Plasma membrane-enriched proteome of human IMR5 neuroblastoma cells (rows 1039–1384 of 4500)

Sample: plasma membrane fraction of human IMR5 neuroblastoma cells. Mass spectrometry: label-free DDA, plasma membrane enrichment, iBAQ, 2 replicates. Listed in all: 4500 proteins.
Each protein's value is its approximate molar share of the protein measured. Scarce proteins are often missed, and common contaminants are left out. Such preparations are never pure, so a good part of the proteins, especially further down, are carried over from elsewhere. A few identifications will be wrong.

rank	gene name	protein	abundance (%)	known location
1039	UBA5	Ubiquitin-like modifier-activating enzyme 5	0.014	cytoplasm and nucleus
1040	SLC29A1	Equilibrative nucleoside transporter 1	0.014	basolateral cell membrane and apical cell membrane
1041	DDX5	Probable ATP-dependent RNA helicase DDX5	0.014	nucleus and nucleolus
1042	EIF3M	Eukaryotic translation initiation factor 3 subunit M	0.014	cytoplasm
1043	ADH5	Alcohol dehydrogenase class-3	0.014	cytoplasm
1044	OXSR1	Serine/threonine-protein kinase OSR1	0.014	cytoplasm
1045	PSMB5	Proteasome subunit beta type-5	0.014	cytoplasm and nucleus
1046	TUFM	Elongation factor Tu, mitochondrial	0.014	mitochondrion
1047	QPCTL	Glutaminyl-peptide cyclotransferase-like protein	0.014	Golgi
1048	MAPRE1	Microtubule-associated protein RP/EB family member 1	0.014	cytoplasm and cytoskeleton
1049	CACNA2D1	Voltage-dependent calcium channel subunit alpha-2/delta-1	0.014	membrane and cell membrane
1050	LSAMP	Limbic system-associated membrane protein	0.014	cell membrane
1051	GOLGA5	Golgin subfamily A member 5	0.014	Golgi
1052	PFDN4	Prefoldin subunit 4	0.014	nucleus and cytoplasm
1053	WDR77	Methylosome protein WDR77	0.014	nucleus and cytoplasm
1054	CBX3	Chromobox protein homolog 3	0.014	nucleus
1055	TIMMDC1	Complex I assembly factor TIMMDC1, mitochondrial	0.014	mitochondrion
1056	PSEN1	Presenilin-1	0.014	endoplasmic reticulum and Golgi
1057	NOMO1	BOS complex subunit NOMO1	0.014	endoplasmic reticulum
1058	NDUFA11	NADH dehydrogenase [ubiquinone] 1 alpha subcomplex subunit 11	0.014	mitochondrion
1059	CD58	Lymphocyte function-associated antigen 3	0.014	cell membrane
1060	CERS6	Ceramide synthase 6	0.014	endoplasmic reticulum
1061	PTGFRN	Prostaglandin F2 receptor negative regulator	0.014	endoplasmic reticulum and Golgi
1062	NDUFS6	NADH dehydrogenase [ubiquinone] iron-sulfur protein 6, mitochondrial	0.014	mitochondrion
1063	COX7A2L	Cytochrome c oxidase subunit 7A2-like, mitochondrial	0.014	mitochondrion
1064	USP14	Ubiquitin carboxyl-terminal hydrolase 14	0.014	cytoplasm and cell membrane
1065	CNBP	CCHC-type zinc finger nucleic acid binding protein	0.014	nucleus and cytoplasm
1066	SFXN4	Sideroflexin-4	0.014	mitochondrion
1067	CPNE1	Copine-1	0.014	nucleus and cytoplasm
1068	TPT1	Translationally-controlled tumor protein	0.014	cytoplasm
1069	UFM1	Ubiquitin-fold modifier 1	0.014	nucleus and cytoplasm
1070	ACTR3	Actin-related protein 3	0.013	cytoplasm and cytoskeleton
1071	PLXNA1	Plexin-A1	0.013	cell membrane
1072	HMGB2	High mobility group protein B2	0.013	nucleus and chromosome
1073	VPS29	Vacuolar protein sorting-associated protein 29	0.013	cytoplasm and membrane
1074	ACSL1	Long-chain-fatty-acid--CoA ligase 1	0.013	mitochondrion and peroxisome
1075	CHMP4B	Charged multivesicular body protein 4b	0.013	cytoplasm and cytosol
1076	STX5	Syntaxin-5	0.013	endoplasmic reticulum and Golgi
1077	UBQLN1	Ubiquilin-1	0.013	cytoplasm and nucleus
1078	B3GAT3	Galactosylgalactosylxylosylprotein 3-beta-glucuronosyltransferase 3	0.013	Golgi
1079	MTX1	Metaxin-1	0.013	membrane and mitochondrion
1080	ADD1	Alpha-adducin	0.013	cytoplasm and cytoskeleton
1081	RPS23	Small ribosomal subunit protein uS12	0.013	cytoplasm and cytosol
1082	ENSA	Alpha-endosulfine	0.013	cytoplasm
1083	XPR1	Solute carrier family 53 member 1	0.013	cell membrane
1084	CRMP1	Dihydropyrimidinase-related protein 1	0.013	cytoplasm and cytoskeleton
1085	MICOS10	MICOS complex subunit MIC10	0.013	mitochondrion
1086	ARFRP1	ADP-ribosylation factor-related protein 1	0.013	Golgi
1087	NDUFAF3	NADH dehydrogenase [ubiquinone] 1 alpha subcomplex assembly factor 3	0.013	nucleus and mitochondrion
1088	SARS1	Serine--tRNA ligase, cytoplasmic	0.013	cytoplasm and nucleus
1089	RBX1	E3 ubiquitin-protein ligase RBX1	0.013	cytoplasm and nucleus
1090	STX4	Syntaxin-4	0.013	cell membrane and cell projection
1091	DAGLB	Diacylglycerol lipase-beta	0.013	cell membrane
1092	ANK2	Ankyrin-2	0.013	cytoplasm and cytoskeleton
1093	ARMC10	Armadillo repeat-containing protein 10	0.013	endoplasmic reticulum and mitochondrion
1094	SMIM7	Small integral membrane protein 7	0.013	membrane
1095	NDUFB5	NADH dehydrogenase [ubiquinone] 1 beta subcomplex subunit 5, mitochondrial	0.013	mitochondrion
1096	NDUFS7	NADH dehydrogenase [ubiquinone] iron-sulfur protein 7, mitochondrial	0.013	mitochondrion
1097	SCPEP1	Retinoid-inducible serine carboxypeptidase	0.013	secreted
1098	NEGR1	Neuronal growth regulator 1	0.013	cell membrane
1099	STEAP3	Metalloreductase STEAP3	0.013	endosome membrane
1100	BRI3	Membrane protein BRI3	0.013	lysosome and cytoplasm
1101	ASNS	Asparagine synthetase [glutamine-hydrolyzing]	0.013	
1102	ABCE1	ATP-binding cassette sub-family E member 1	0.013	cytoplasm and mitochondrion
1103	RSPRY1	RING finger and SPRY domain-containing protein 1	0.013	secreted
1104	NDUFC2/NDUFC2-KCTD14	NADH dehydrogenase [ubiquinone] 1 subunit C2	0.013	mitochondrion
1105	LHFPL4	LHFPL tetraspan subfamily member 4 protein	0.013	cell projection and dendrite
1106	PDCD5	Programmed cell death protein 5	0.013	
1107	MARCHF5	E3 ubiquitin-protein ligase MARCHF5	0.013	mitochondrion and endoplasmic reticulum
1108	COA7	Cytochrome c oxidase assembly factor 7	0.013	mitochondrion
1109	PIGS	GPI-anchor transamidase component PIGS	0.013	endoplasmic reticulum
1110	PTPRF	Receptor-type tyrosine-protein phosphatase F	0.013	membrane
1111	MANEAL	Glycoprotein endo-alpha-1,2-mannosidase-like protein	0.013	Golgi
1112	SORD	Sorbitol dehydrogenase	0.013	mitochondrion and cell projection
1113	HK1	Hexokinase-1	0.013	mitochondrion and cytoplasm
1114	SLC7A2	Cationic amino acid transporter 2	0.012	cell membrane
1115	VLDLR	Very low-density lipoprotein receptor	0.012	cell membrane and membrane
1116	CDC42SE1	CDC42 small effector protein 1	0.012	cytoplasm and cytoskeleton
1117	ATP2B3	Plasma membrane calcium-transporting ATPase 3	0.012	cell membrane and presynaptic cell membrane
1118	NUP35	Nucleoporin NUP35	0.012	nucleus and nuclear pore complex
1119	CAND1	Cullin-associated NEDD8-dissociated protein 1	0.012	cytoplasm and nucleus
1120	NDUFB4	NADH dehydrogenase [ubiquinone] 1 beta subcomplex subunit 4	0.012	mitochondrion
1121	CYBC1	Cytochrome b-245 chaperone 1	0.012	endoplasmic reticulum
1122	TARS1	Threonine--tRNA ligase 1, cytoplasmic	0.012	cytoplasm
1123	HADHB	Trifunctional enzyme subunit beta, mitochondrial	0.012	mitochondrion and endoplasmic reticulum
1124	NUP155	Nuclear pore complex protein Nup155	0.012	nucleus and nuclear pore complex
1125	LMAN2L	VIP36-like protein	0.012	endoplasmic reticulum and Golgi
1126	PSEN2	Presenilin-2	0.012	endoplasmic reticulum and Golgi
1127	DR1	Protein Dr1	0.012	nucleus
1128	LYPLA2	Acyl-protein thioesterase 2	0.012	cytoplasm
1129	ALG1	Chitobiosyldiphosphodolichol beta-mannosyltransferase	0.012	endoplasmic reticulum
1130	SLC16A7	Monocarboxylate transporter 2	0.012	cell membrane and basolateral cell membrane
1131	ERGIC2	Endoplasmic reticulum-Golgi intermediate compartment protein 2	0.012	endoplasmic reticulum and Golgi
1132	KIDINS220	Kinase D-interacting substrate of 220 kDa	0.012	membrane and late endosome
1133	MACROH2A1	Core histone macro-H2A.1	0.012	nucleus and chromosome
1134	CRELD1	Protein disulfide isomerase CRELD1	0.012	membrane
1135	SEC11C	Signal peptidase complex catalytic subunit SEC11C	0.012	endoplasmic reticulum
1136	CCNY	Cyclin-Y	0.012	cell membrane and nucleus
1137	AGTRAP	Type-1 angiotensin II receptor-associated protein	0.012	endoplasmic reticulum and Golgi
1138	RBMX	RNA-binding motif protein, X chromosome	0.012	nucleus
1139	RMDN3	Regulator of microtubule dynamics protein 3	0.012	mitochondrion and cytoplasm
1140	SLC1A2	Excitatory amino acid transporter 2	0.012	cell membrane
1141	ATP2C1	Calcium-transporting ATPase type 2C member 1	0.012	Golgi
1142	EIF3L	Eukaryotic translation initiation factor 3 subunit L	0.012	cytoplasm
1143	NFXL1	NF-X1-type zinc finger protein NFXL1	0.012	membrane
1144	EIF2S3/EIF2S3B	Eukaryotic translation initiation factor 2 subunit 3	0.012	cytoplasm and cytosol
1145	TMEM167A	Protein kish-A	0.012	Golgi
1146	NOP56	Nucleolar protein 56	0.012	nucleus and nucleolus
1147	PTDSS2	Phosphatidylserine synthase 2	0.012	endoplasmic reticulum
1148	CLIC1	Chloride intracellular channel protein 1	0.012	nucleus and cytoplasm
1149	TMX2	Thioredoxin-related transmembrane protein 2	0.012	endoplasmic reticulum and mitochondrion
1150	SLC38A9	Neutral amino acid transporter 9	0.012	lysosome and late endosome membrane
1151	IPO9	Importin-9	0.012	cytoplasm and nucleus
1152	MAN1B1	Endoplasmic reticulum mannosyl-oligosaccharide 1,2-alpha-mannosidase	0.012	endoplasmic reticulum
1153	DYNLRB1/DYNLRB2	Dynein light chain roadblock-type 1	0.012	cytoplasm and cytoskeleton
1154	TMEFF1	Tomoregulin-1	0.012	cell membrane
1155	SLC12A9	Solute carrier family 12 member 9	0.012	cell membrane and lysosome
1156	RAB11B	Ras-related protein Rab-11B	0.012	recycling endosome membrane and cytoplasmic vesicle
1157	SRSF9	Serine/arginine-rich splicing factor 9	0.012	nucleus
1158	RAB34	Ras-related protein Rab-34	0.012	cytoplasm and Golgi
1159	RDH14	Retinol dehydrogenase 14	0.012	
1160	GART	Trifunctional purine biosynthetic protein adenosine-3	0.011	
1161	JAM3	Junctional adhesion molecule C	0.011	cell membrane and cell junction
1162	FKBP3	Peptidyl-prolyl cis-trans isomerase FKBP3	0.011	nucleus
1163	CDK1	Cyclin-dependent kinase 1	0.011	nucleus and cytoplasm
1164	ATP5IF1	ATPase inhibitor, mitochondrial	0.011	mitochondrion
1165	MFSD5	Molybdate-anion transporter	0.011	cell membrane
1166	GPX4	Phospholipid hydroperoxide glutathione peroxidase GPX4	0.011	mitochondrion and cytoplasm
1167	TSPO	Translocator protein	0.011	mitochondrion
1168	SNRPD2	Small nuclear ribonucleoprotein Sm D2	0.011	cytoplasm and cytosol
1169	ELAPOR2	Endosome/lysosome-associated apoptosis and autophagy regulator family member 2	0.011	cell membrane
1170	BRK1	Protein BRICK1	0.011	cytoplasm and cytoskeleton
1171	GALC	Galactocerebrosidase	0.011	lysosome
1172	SSRP1	FACT complex subunit SSRP1	0.011	nucleus and nucleolus
1173	PSME3	Proteasome activator complex subunit 3	0.011	nucleus and cytoplasm
1174	VPS28	Vacuolar protein sorting-associated protein 28 homolog	0.011	cell membrane and late endosome membrane
1175	MAVS	Mitochondrial antiviral-signaling protein	0.011	mitochondrion and peroxisome
1176	PABPC1	Polyadenylate-binding protein 1	0.011	cytoplasm and stress granule
1177	LCLAT1	Lysocardiolipin acyltransferase 1	0.011	endoplasmic reticulum
1178	NAP1L4	Nucleosome assembly protein 1-like 4	0.011	nucleus and cytoplasm
1179	SH3BGRL3	SH3 domain-binding glutamic acid-rich-like protein 3	0.011	cytoplasm and cytosol
1180	TRA2B	Transformer-2 protein homolog beta	0.011	nucleus
1181	TMEM230	Transmembrane protein 230	0.011	membrane and Golgi
1182	ALG8	Dolichyl pyrophosphate Glc1Man9GlcNAc2 alpha-1,3-glucosyltransferase	0.011	endoplasmic reticulum
1183	ESYT2	Extended synaptotagmin-2	0.011	cell membrane and endoplasmic reticulum
1184	TSPAN15	Tetraspanin-15	0.011	cell membrane and late endosome membrane
1185	EIF3I	Eukaryotic translation initiation factor 3 subunit I	0.011	cytoplasm
1186	SLC12A2	Solute carrier family 12 member 2	0.011	basolateral cell membrane
1187	PSMB2	Proteasome subunit beta type-2	0.011	cytoplasm and nucleus
1188	CTSA	Lysosomal protective protein	0.011	lysosome
1189	TFAM	Transcription factor A, mitochondrial	0.011	mitochondrion
1190	CLCC1	Chloride channel CLIC-like protein 1	0.011	endoplasmic reticulum
1191	ATL3	Atlastin-3	0.011	endoplasmic reticulum
1192	DNAJA2	DnaJ homolog subfamily A member 2	0.011	membrane
1193	P4HA1	Prolyl 4-hydroxylase subunit alpha-1	0.011	endoplasmic reticulum
1194	BDH1	D-beta-hydroxybutyrate dehydrogenase, mitochondrial	0.011	mitochondrion
1195	ALDH3A2	Aldehyde dehydrogenase family 3 member A2	0.011	microsome membrane and endoplasmic reticulum
1196	MFF	Mitochondrial fission factor	0.011	mitochondrion and peroxisome
1197	RAB3C	Ras-related protein Rab-3C	0.011	cell membrane
1198	NAMPT	Nicotinamide phosphoribosyltransferase	0.011	nucleus and cytoplasm
1199	CDC42SE2	CDC42 small effector protein 2	0.011	cytoplasm and cytoskeleton
1200	NONO	Non-POU domain-containing octamer-binding protein	0.011	nucleus and nucleolus
1201	PALS1	Protein PALS1	0.011	Golgi and cell membrane
1202	NOP58	Nucleolar protein 58	0.011	nucleus and nucleolus
1203	MUC19	Mucin-19	0.011	secreted
1204	CLN6	Ceroid-lipofuscinosis neuronal protein 6	0.011	endoplasmic reticulum
1205	CD99L2	CD99 antigen-like protein 2	0.011	cell membrane and cell junction
1206	ABHD17B	Alpha/beta hydrolase domain-containing protein 17B	0.011	cell membrane and recycling endosome membrane
1207	PIGU	GPI-anchor transamidase component PIGU	0.011	endoplasmic reticulum
1208	PFDN2	Prefoldin subunit 2	0.011	nucleus and cytoplasm
1209	MBOAT7	Membrane-bound acylglycerophosphatidylinositol O-acyltransferase MBOAT7	0.011	endoplasmic reticulum
1210	GAR1	H/ACA ribonucleoprotein complex subunit 1	0.011	nucleus and nucleolus
1211	APOOL	MICOS complex subunit MIC27	0.011	mitochondrion
1212	TOP1	DNA topoisomerase 1	0.011	nucleus and nucleolus
1213	CHCHD4	Mitochondrial intermembrane space import and assembly protein 40	0.011	mitochondrion
1214	SEMA4C	Semaphorin-4C	0.011	postsynaptic density membrane and cytoplasmic vesicle
1215	ACAD9	Complex I assembly factor ACAD9, mitochondrial	0.011	mitochondrion
1216	UBA1	Ubiquitin-like modifier-activating enzyme 1	0.011	cytoplasm and mitochondrion
1217	LMNB2	Lamin-B2	0.01	nucleus
1218	SYT1	Synaptotagmin-1	0.01	cytoplasmic vesicle and secretory vesicle membrane
1219	CYP20A1	Cytochrome P450 20A1	0.01	membrane
1220	SSB	Lupus La protein	0.01	nucleus
1221	CDK5RAP3	CDK5 regulatory subunit-associated protein 3	0.01	endoplasmic reticulum and cytoplasm
1222	DDX39B	Spliceosome RNA helicase DDX39B	0.01	nucleus and cytoplasm
1223	SLC6A6	Sodium- and chloride-dependent taurine transporter	0.01	cell membrane
1224	SERINC1	Serine incorporator 1	0.01	endoplasmic reticulum
1225	LRPPRC	Leucine-rich PPR motif-containing protein, mitochondrial	0.01	mitochondrion and nucleus
1226	TUBG1/TUBG2	Tubulin gamma-1 chain	0.01	cytoplasm and cytoskeleton
1227	SFXN2	Sideroflexin-2	0.01	mitochondrion
1228	EIF2S1	Eukaryotic translation initiation factor 2 subunit 1	0.01	cytoplasm and stress granule
1229	SLC7A6	Y+L amino acid transporter 2	0.01	cell membrane
1230	LAMP2	Lysosome-associated membrane glycoprotein 2	0.01	lysosome and endosome membrane
1231	NUDT5	ADP-sugar pyrophosphatase	0.01	nucleus
1232	SCFD1	Sec1 family domain-containing protein 1	0.01	cytoplasm and endoplasmic reticulum
1233	PCYOX1L	Prenylcysteine oxidase 1-like	0.01	secreted
1234	MTCH1	Mitochondrial carrier homolog 1	0.01	mitochondrion
1235	DYNC1LI1	Cytoplasmic dynein 1 light intermediate chain 1	0.01	cytoplasm and chromosome
1236	LDLR	Low-density lipoprotein receptor	0.01	cell membrane and membrane
1237	RAB3B	Ras-related protein Rab-3B	0.01	cell membrane and Golgi
1238	VTA1	Vacuolar protein sorting-associated protein VTA1 homolog	0.01	cytoplasm and endosome membrane
1239	BET1L	BET1-like protein	0.01	Golgi
1240	PAM16	Mitochondrial import inner membrane translocase subunit TIM16	0.01	mitochondrion
1241	EIF3C/EIF3CL	Eukaryotic translation initiation factor 3 subunit C	0.01	cytoplasm
1242	STXBP3	Syntaxin-binding protein 3	0.01	cytoplasm and cytosol
1243	MGAT2	Alpha-1,6-mannosyl-glycoprotein 2-beta-N-acetylglucosaminyltransferase	0.01	Golgi
1244	EFTUD2	116 kDa U5 small nuclear ribonucleoprotein component	0.01	nucleus
1245	TSN	Translin	0.01	cytoplasm and nucleus
1246	AIDA	Axin interactor, dorsalization-associated protein	0.01	
1247	TRMT112	Multifunctional methyltransferase subunit TRM112-like protein	0.01	nucleus and nucleoplasm
1248	SNRPC	U1 small nuclear ribonucleoprotein C	0.01	nucleus
1249	GLO1	Lactoylglutathione lyase	0.01	
1250	PALM	Paralemmin-1	0.01	cell membrane and cell projection
1251	SPARC	SPARC	0.01	secreted and extracellular space
1252	YIPF6	Protein YIPF6	0.01	Golgi
1253	FUS	RNA-binding protein FUS	0.01	nucleus
1254	CPVL	Probable serine carboxypeptidase CPVL	0.01	
1255	AKAP1	A-kinase anchor protein 1, mitochondrial	0.01	mitochondrion
1256	UBAC2	Ubiquitin-associated domain-containing protein 2	0.01	endoplasmic reticulum
1257	LRP8	Low-density lipoprotein receptor-related protein 8	0.01	cell membrane and secreted
1258	ALDH7A1	Alpha-aminoadipic semialdehyde dehydrogenase	0.01	cytoplasm and cytosol
1259	RAP2C	Ras-related protein Rap-2c	0.01	cytoplasm and recycling endosome membrane
1260	NDUFB9	NADH dehydrogenase [ubiquinone] 1 beta subcomplex subunit 9	0.0099	mitochondrion
1261	TRAP1	Heat shock protein 75 kDa, mitochondrial	0.0099	mitochondrion
1262	AGPAT4	1-acyl-sn-glycerol-3-phosphate acyltransferase delta	0.0099	endoplasmic reticulum
1263	SF3B5	Splicing factor 3B subunit 5	0.0099	nucleus
1264	SEC62	Translocation protein SEC62	0.0099	endoplasmic reticulum
1265	CD302	CD302 antigen	0.0099	membrane and cell projection
1266	CHORDC1	Cysteine and histidine-rich domain-containing protein 1	0.0099	
1267	PFN2	Profilin-2	0.0098	cytoplasm and cytoskeleton
1268	PSMC4	26S proteasome regulatory subunit 6B	0.0098	cytoplasm and nucleus
1269	SNRNP70	U1 small nuclear ribonucleoprotein 70 kDa	0.0098	nucleus and nucleoplasm
1270	SFPQ	Splicing factor, proline- and glutamine-rich	0.0097	nucleus and cytoplasm
1271	ADPGK	ADP-dependent glucokinase	0.0097	secreted
1272	EIF5	Eukaryotic translation initiation factor 5	0.0097	cytoplasm
1273	ABCD3	ATP-binding cassette sub-family D member 3	0.0097	peroxisome
1274	EIF4H	Eukaryotic translation initiation factor 4H	0.0097	cytoplasm and perinuclear region
1275	LRRC8B	Volume-regulated anion channel subunit LRRC8B	0.0097	cell membrane and endoplasmic reticulum
1276	JAM2	Junctional adhesion molecule B	0.0096	cell membrane and cell junction
1277	DDX21	Nucleolar RNA helicase 2	0.0096	nucleus and nucleolus
1278	TMEM11	Transmembrane protein 11, mitochondrial	0.0096	mitochondrion
1279	GOT1	Aspartate aminotransferase, cytoplasmic	0.0096	cytoplasm
1280	GNS	N-acetylglucosamine-6-sulfatase	0.0096	lysosome
1281	PDE2A	cGMP-dependent 3',5'-cyclic phosphodiesterase	0.0096	cell membrane and mitochondrion
1282	ENO2	Gamma-enolase	0.0096	cytoplasm and cell membrane
1283	ITGA1	Integrin alpha-1	0.0095	membrane
1284	LRRC8C	Volume-regulated anion channel subunit LRRC8C	0.0095	cell membrane and endoplasmic reticulum
1285	PSMC5	26S proteasome regulatory subunit 8	0.0095	cytoplasm and nucleus
1286	TMEM120A	Transmembrane protein 120A	0.0095	cell membrane and nucleus
1287	UBE2I	SUMO-conjugating enzyme UBC9	0.0095	nucleus and cytoplasm
1288	ADSL	Adenylosuccinate lyase	0.0094	
1289	ACP2	Lysosomal acid phosphatase	0.0094	lysosome
1290	HPRT1	Hypoxanthine-guanine phosphoribosyltransferase	0.0094	cytoplasm
1291	UBTD2	Ubiquitin domain-containing protein 2	0.0094	cytoplasm
1292	GALNT7	N-acetylgalactosaminyltransferase 7	0.0094	Golgi
1293	MYH9	Myosin-9	0.0094	cytoplasm and cytoskeleton
1294	GRB2	Growth factor receptor-bound protein 2	0.0094	nucleus and cytoplasm
1295	HSD17B10	3-hydroxyacyl-CoA dehydrogenase type-2	0.0094	mitochondrion
1296	GOLT1B	Vesicle transport protein GOT1B	0.0093	Golgi
1297	CAMLG	Guided entry of tail-anchored proteins factor CAMLG	0.0093	endoplasmic reticulum
1298	CNPY3	Protein canopy homolog 3	0.0093	endoplasmic reticulum
1299	MT-ND4	NADH-ubiquinone oxidoreductase chain 4	0.0093	mitochondrion
1300	ENAH	Protein enabled homolog	0.0093	cytoplasm and cytoskeleton
1301	PLOD1	Procollagen-lysine,2-oxoglutarate 5-dioxygenase 1	0.0093	rough endoplasmic reticulum membrane
1302	RP2	Protein XRP2	0.0093	cell membrane and cell projection
1303	ZDHHC5	Palmitoyltransferase ZDHHC5	0.0092	cell membrane and synapse
1304	MATR3	Matrin-3	0.0092	nucleus
1305	IGLON5	IgLON family member 5	0.0092	secreted
1306	SPTLC2	Serine palmitoyltransferase 2	0.0092	endoplasmic reticulum
1307	HNRNPDL	Heterogeneous nuclear ribonucleoprotein D-like	0.0092	nucleus and cytoplasm
1308	SLIRP	SRA stem-loop-interacting RNA-binding protein, mitochondrial	0.0092	mitochondrion and nucleus
1309	SLC1A3	Excitatory amino acid transporter 1	0.0092	cell membrane
1310	EIF3K	Eukaryotic translation initiation factor 3 subunit K	0.0092	nucleus and cytoplasm
1311	NHP2	H/ACA ribonucleoprotein complex subunit 2	0.0092	nucleus and nucleolus
1312	LIPA	Lysosomal acid lipase/cholesteryl ester hydrolase	0.0091	lysosome
1313	KLRG2	Killer cell lectin-like receptor subfamily G member 2	0.0091	membrane
1314	ATAD3B	ATPase family AAA domain-containing protein 3B	0.0091	mitochondrion
1315	LMBRD2	G-protein coupled receptor-associated protein LMBRD2	0.0091	cell membrane
1316	ATP7A	Copper-transporting ATPase 1	0.0091	Golgi and cell membrane
1317	TKT	Transketolase	0.0091	
1318	CMC1	COX assembly mitochondrial protein homolog	0.0091	mitochondrion
1319	BCL2L13	Bcl-2-like protein 13	0.0091	mitochondrion and nucleus
1320	MOB4	MOB-like protein phocein	0.009	cytoplasm and perinuclear region
1321	TMEM70	Transmembrane protein 70, mitochondrial	0.009	mitochondrion
1322	UBE2V2	Ubiquitin-conjugating enzyme E2 variant 2	0.009	
1323	RRAGC	Ras-related GTP-binding protein C	0.009	cytoplasm and nucleus
1324	ATP5MJ	ATP synthase F(0) complex subunit j, mitochondrial	0.009	mitochondrion
1325	DDX3X	ATP-dependent RNA helicase DDX3X	0.009	cell membrane and nucleus
1326	TSPAN14	Tetraspanin-14	0.009	cell membrane
1327	MYO6	Unconventional myosin-VI	0.009	Golgi and nucleus
1328	RPA3	Replication protein A 14 kDa subunit	0.009	nucleus
1329	COPZ1	Coatomer subunit zeta-1	0.009	cytoplasm and Golgi
1330	KPNA6	Importin subunit alpha-7	0.0089	
1331	CALD1	Caldesmon	0.0089	cytoplasm and cytoskeleton
1332	GLRX3	Glutaredoxin-3	0.0089	cytoplasm and cytosol
1333	ECE1	Endothelin-converting enzyme 1	0.0089	cell membrane
1334	SNAP29	Synaptosomal-associated protein 29	0.0089	cytoplasm and Golgi
1335	ADCYAP1R1	Pituitary adenylate cyclase-activating polypeptide type I receptor	0.0088	cell membrane
1336	ABHD12	Lysophosphatidylserine lipase ABHD12	0.0088	endoplasmic reticulum
1337	IST1	IST1 homolog	0.0088	cytoplasmic vesicle and cytoplasm
1338	EMC4	ER membrane protein complex subunit 4	0.0088	endoplasmic reticulum
1339	NPM3	Nucleoplasmin-3	0.0087	nucleus and nucleolus
1340	CLPTM1L	Lipid scramblase CLPTM1L	0.0087	endoplasmic reticulum
1341	EIF6	Eukaryotic translation initiation factor 6	0.0087	cytoplasm and nucleus
1342	PRMT1	Protein arginine N-methyltransferase 1	0.0087	nucleus and nucleoplasm
1343	U2AF1	Splicing factor U2AF 35 kDa subunit	0.0087	nucleus
1344	SNX2	Sorting nexin-2	0.0087	early endosome membrane and cell projection
1345	MIX23	Protein MIX23	0.0087	
1346	AIMP1	Aminoacyl tRNA synthase complex-interacting multifunctional protein 1	0.0087	nucleus and cytoplasm
1347	PRKDC	DNA-dependent protein kinase catalytic subunit	0.0086	nucleus and nucleolus
1348	CPNE3	Copine-3	0.0086	nucleus and cytoplasm
1349	COA1	Cytochrome c oxidase assembly factor 1 homolog	0.0086	mitochondrion
1350	LSG1	Large subunit GTPase 1 homolog	0.0086	cytoplasm and endoplasmic reticulum
1351	HYPK	Huntingtin-interacting protein K	0.0086	nucleus and cytoplasm
1352	FAM136A	Protein FAM136A	0.0086	
1353	EBAG9	Receptor-binding cancer antigen expressed on SiSo cells	0.0086	Golgi
1354	ANP32B	Acidic leucine-rich nuclear phosphoprotein 32 family member B	0.0086	nucleus and cytoplasm
1355	LUC7L2	Putative RNA-binding protein Luc7-like 2	0.0086	nucleus and nucleoplasm
1356	COPS6	COP9 signalosome complex subunit 6	0.0086	nucleus and cytoplasm
1357	NCSTN	Nicastrin	0.0085	membrane and cytoplasmic vesicle membrane
1358	ZW10	Centromere/kinetochore protein zw10 homolog	0.0085	cytoplasm and endoplasmic reticulum
1359	ADGRL2	Adhesion G protein-coupled receptor L2	0.0085	postsynaptic cell membrane
1360	YME1L1	ATP-dependent zinc metalloprotease YME1L1	0.0085	mitochondrion
1361	PTP4A1	Protein tyrosine phosphatase type IVA 1	0.0084	cell membrane and early endosome
1362	SMC3	Structural maintenance of chromosomes protein 3	0.0084	nucleus and chromosome
1363	CRIP2	Cysteine-rich protein 2	0.0084	
1364	PRKAR2B	cAMP-dependent protein kinase type II-beta regulatory subunit	0.0084	cytoplasm and cell membrane
1365	ATL1	Atlastin-1	0.0084	endoplasmic reticulum and Golgi
1366	TPST1	Protein-tyrosine sulfotransferase 1	0.0084	Golgi
1367	FLNA	Filamin-A	0.0083	cytoplasm and cell cortex
1368	YIF1B	Protein YIF1B	0.0083	endoplasmic reticulum and Golgi
1369	SRPRA	Signal recognition particle receptor subunit alpha	0.0083	endoplasmic reticulum
1370	DPYSL5	Dihydropyrimidinase-related protein 5	0.0083	cytoplasm
1371	AKR1A1	Aldo-keto reductase family 1 member A1	0.0083	cytoplasm and cytosol
1372	CLCN3	H(+)/Cl(-) exchange transporter 3	0.0083	early endosome membrane and late endosome membrane
1373	U2AF2	Splicing factor U2AF 65 kDa subunit	0.0083	nucleus
1374	AIMP2	Aminoacyl tRNA synthase complex-interacting multifunctional protein 2	0.0083	cytoplasm and cytosol
1375	GBF1	Golgi-specific brefeldin A-resistance guanine nucleotide exchange factor 1	0.0083	Golgi and endoplasmic reticulum
1376	POMGNT1	Protein O-linked-mannose beta-1,2-N-acetylglucosaminyltransferase 1	0.0083	Golgi
1377	ATP6V0A2	V-type proton ATPase 116 kDa subunit a 2	0.0083	cell membrane and endosome membrane
1378	DCXR	L-xylulose reductase	0.0083	membrane
1379	MYO1C	Unconventional myosin-Ic	0.0083	cytoplasm and nucleus
1380	NAT14	Probable N-acetyltransferase 14	0.0082	membrane
1381	FHL1	Four and a half LIM domains protein 1	0.0082	cytoplasm and nucleus
1382	VPS26A	Vacuolar protein sorting-associated protein 26A	0.0082	cytoplasm and endosome membrane
1383	MCOLN1	Mucolipin-1	0.0082	late endosome membrane and lysosome
1384	POLR2H	DNA-directed RNA polymerases I, II, and III subunit RPABC3	0.0082	nucleus and nucleolus